**Os05g0304600 Lipoxygenase in Oryza sativa [Q0DJB6]**

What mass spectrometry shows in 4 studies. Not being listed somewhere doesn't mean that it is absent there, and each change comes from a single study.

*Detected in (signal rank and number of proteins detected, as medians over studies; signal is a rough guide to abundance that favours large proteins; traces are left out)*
• shoot; rank 1400 of 4300 (1 study)
• shoot (Oryza sativa with Rhizoctonia solani); rank 1400 of 4300 (1 study)
• leaf; rank 2600 of 7000 (2 studies, 2500 to 2700)

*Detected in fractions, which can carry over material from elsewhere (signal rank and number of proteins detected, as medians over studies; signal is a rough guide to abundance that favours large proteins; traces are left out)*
• shoot, extracellular vesicles (Oryza sativa with Rhizoctonia solani); rank 360 of 3300 (1 study)
• shoot, extracellular vesicles; rank 410 of 3900 (1 study)
• leaf, plasma membrane; rank 560 of 2000 (1 study)